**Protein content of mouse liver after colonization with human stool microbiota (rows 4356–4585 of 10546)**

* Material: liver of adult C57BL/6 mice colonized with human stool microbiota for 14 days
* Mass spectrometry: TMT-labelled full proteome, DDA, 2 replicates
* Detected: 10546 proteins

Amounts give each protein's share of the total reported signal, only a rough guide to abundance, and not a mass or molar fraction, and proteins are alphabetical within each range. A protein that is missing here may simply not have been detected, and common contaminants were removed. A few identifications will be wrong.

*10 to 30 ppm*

| symbol | protein id |
| --- | --- |
| Abca3 | Q8R420 |
| Abcc1 | O35379 |
| Abcd2 | Q61285 |
| Abl2 | Q4JIM5 |
| Ablim2 | Q8BL65 |
| Abtb3 | Q6GQW0 |
| Acbd6 | Q9D061 |
| Adar | Q99MU3 |
| Adgrl2 | Q8JZZ7 |
| Agpat1 | O35083 |
| Agtpbp1 | Q641K1 |
| Aifm3 | Q3TY86 |
| Ak5 | Q920P5 |
| Akt3 | Q9WUA6 |
| Ampd3 | O08739 |
| Angptl3 | Q9R182 |
| Anks4b | Q8K3X6 |
| Arhgef10l | A2AWP8 |
| Arhgef5 | E9Q7D5 |
| Arih2 | Q9Z1K6 |
| Arl6ip5 | Q8R5J9 |
| Atg5 | Q99J83 |
| Atp7a | Q64430 |
| Babam1 | Q3UI43 |
| Bap1 | Q99PU7 |
| Bcar3 | Q9QZK2 |
| Bmp2k | Q91Z96 |
| C1s1 | Q8CG14 |
| C2cd5 | Q7TPS5 |
| C7 | D3YXF5 |
| Ccnt1 | Q9QWV9 |
| Cd38 | P56528 |
| Cdh10 | P70408 |
| Cdk6 | Q64261 |
| Chchd2l | B2RPU8 |
| Chd8 | Q09XV5 |
| Cideb | O70303 |
| Clec16a | Q80U30 |
| Cnnm3 | Q32NY4 |
| Cnot2 | Q8C5L3 |
| Coa3 | Q9D2R6 |
| Cog6 | Q8R3I3 |
| Colec12 | Q8K4Q8 |
| Coq10a | E9Q3H6 |
| Cox14 | Q8BH51 |
| Cox7a2l | Q61387 |
| Cst3 | P21460 |
| Ctc1 | Q5SUQ9 |
| Ctps2 | P70303 |
| Cttnbp2nl | Q99LJ0 |
| Cwc27 | Q3TKY6 |
| Cyp39a1 | Q9JKJ9 |
| Cyp4a12b | A2A974 |
| Dazap1 | Q9JII5 |
| Dctn6 | Q9WUB4 |
| Ddx10 | Q80Y44 |
| Ddx24 | Q9ESV0 |
| Ddx47 | Q9CWX9 |
| Dennd4a | E9Q8V6 |
| Dgkh | D3YXJ0 |
| Dhx32 | Q8BZS9 |
| Dhx58 | Q99J87 |
| Dis3l | Q8C0S1 |
| Dmwd | Q08274 |
| Dnaja4 | Q9JMC3 |
| Dnph1 | Q80VJ3 |
| Dsc2 | P55292 |
| Dynlrb1 | P62627 |
| Elfn2 | Q68FM6 |
| Emc3 | Q99KI3 |
| Eng | Q63961 |
| Epha4 | Q03137 |
| Ergic2 | Q9CR89 |
| Eri3 | Q8C460 |
| Exosc6 | Q8BTW3 |
| Far1 | Q922J9 |
| Fastkd2 | Q922E6 |
| Fbxw9 | F8VPX2 |
| Fcgr2 | P08101 |
| Fchsd2 | Q3USJ8 |
| Fhip1b | Q3U2I3 |
| Fip1l1 | Q9D824 |
| Flnc | Q8VHX6 |
| Foxk1 | P42128 |
| Fsd1 | Q7TPM6 |
| Fundc2 | Q9D6K8 |
| Fyn | P39688 |
| Galnt1 | O08912 |
| Gcnt1 | Q09324 |
| Ggact | Q923B0 |
| Glmn | Q8BZM1 |
| Gpaa1 | Q9WTK3 |
| Gria4 | Q9Z2W8 |
| Gys1 | Q9Z1E4 |
| Hlcs | Q920N2 |
| Hmgn1 | P18608 |
| Hnrnph2 | P70333 |
| Hsd3b7 | Q9EQC1 |
| Hspb8 | Q9JK92 |
| Ibtk | Q6ZPR6 |
| Igf1r | Q60751 |
| Ighg2b | P01867 |
| Irs1 | P35569 |
| Isca1 | Q9D924 |
| Isca2 | Q9DCB8 |
| Itch | Q8C863 |
| Itgal | P24063 |
| Kat8 | Q9D1P2 |
| Kctd16 | Q5DTY9 |
| Kif5a | P33175 |
| Limd1 | Q9QXD8 |
| Lipt1 | Q8VCM4 |
| Lpin1 | Q91ZP3 |
| Lsg1 | Q3UM18 |
| Lsm8 | Q6ZWM4 |
| Map3k7 | Q62073 |
| Map4k4 | P97820 |
| Marcksl1 | P28667 |
| Masp1 | P98064 |
| Mcam | Q8R2Y2 |
| Mcm3ap | Q9WUU9 |
| Mrpl40 | Q9Z2Q5 |
| Mrpl48 | Q8JZS9 |
| Msrb2 | Q78J03 |
| Mtcl1 | Q3UHU5 |
| Mtres1 | Q9CQF4 |
| Naa10 | Q9QY36 |
| Nadk | P58058 |
| Nav1 | Q8CH77 |
| Ncbp3 | Q8BZR9 |
| Ndufb3 | Q9CQZ6 |
| Necab2 | Q91ZP9 |
| Nf2 | P46662 |
| Nfkb1 | P25799 |
| Ngp | O08692 |
| Nifk | Q91VE6 |
| Nkrf | Q8BY02 |
| Nop14 | Q8R3N1 |
| Nop16 | Q9CPT5 |
| Osgep | Q8BWU5 |
| Pabpn1 | Q8CCS6 |
| Paox | Q8C0L6 |
| Pcmtd2 | Q8BHD8 |
| Pde12 | Q3TIU4 |
| Pdpk1 | Q9Z2A0 |
| Pecam1 | Q08481 |
| Pex11b | Q9Z210 |
| Pf4 | Q9Z126 |
| Pfkfb2 | P70265 |
| Phax | Q9JJT9 |
| Phospho1 | Q8R2H9 |
| Pik3ca | P42337 |
| Pld3 | O35405 |
| Plekhf2 | Q91WB4 |
| Pold1 | P52431 |
| Prmt7 | Q922X9 |
| Psd | Q5DTT2 |
| Psmd10 | Q9Z2X2 |
| Ptpn3 | A2ALK8 |
| Ptprg | Q05909 |
| Ptprj | Q64455 |
| Ptprn2 | P80560 |
| Pus1 | Q9WU56 |
| Pus7 | Q91VU7 |
| Pycr2 | Q922Q4 |
| Q3TQI7 | Q3TQI7 |
| Q8C3W1 | Q8C3W1 |
| Rab33b | O35963 |
| Ralb | Q9JIW9 |
| Rasgrp2 | Q9QUG9 |
| Rbm19 | Q8R3C6 |
| Reep2 | Q8VCD6 |
| Rfesd | Q8K2P6 |
| Rgs7 | O54829 |
| Rin3 | P59729 |
| Rps6ka5 | Q8C050 |
| Rps6kb1 | Q8BSK8 |
| Rufy2 | Q8R4C2 |
| Rwdd1 | Q9CQK7 |
| Saa4 | P31532 |
| Sbf2 | E9PXF8 |
| Sco2 | Q8VCL2 |
| Sdf2 | Q9DCT5 |
| Selenow | P63300 |
| Senp7 | Q8BUH8 |
| Sh3bp1 | P55194 |
| Slc16a10 | Q3U9N9 |
| Slc1a4 | O35874 |
| Slc22a7 | Q91WU2 |
| Slc29a1 | Q9JIM1 |
| Slc31a1 | Q8K211 |
| Slc35a3 | Q8R1T4 |
| Smndc1 | Q8BGT7 |
| Sms | P97355 |
| Snap23 | O09044 |
| Snx18 | Q91ZR2 |
| Spg11 | Q3UHA3 |
| Sphkap | Q6NSW3 |
| Sptlc1 | O35704 |
| Srpk1 | O70551 |
| Stim2 | P83093 |
| Stx8 | O88983 |
| Syvn1 | Q9DBY1 |
| Tbc1d1 | Q60949 |
| Tbcc | Q8VCN9 |
| Tbck | Q8BM85 |
| Tdrkh | Q80VL1 |
| Tenm2 | Q9WTS5 |
| Tes | P47226 |
| Thada | A8C756 |
| Tmem19 | Q91W52 |
| Tmem208 | Q9CR96 |
| Tmem41b | Q8K1A5 |
| Tomm20 | Q9DCC8 |
| Trappc4 | Q9ES56 |
| Trappc9 | Q3U0M1 |
| Ttc19 | Q8CC21 |
| Tubb4b | P68372 |
| Tubgcp2 | Q921G8 |
| Tyw1 | Q8BJM7 |
| Ubap2 | Q91VX2 |
| Ubl4a | P21126 |
| Usp34 | Q6ZQ93 |
| Vcam1 | P29533 |
| Wdr13 | Q91V09 |
| Wipf3 | P0C7L0 |
| Wipi1 | Q8R3E3 |
| Xab2 | Q9DCD2 |
| Zkscan16 | A2ALW2 |
| Znf318 | Q99PP2 |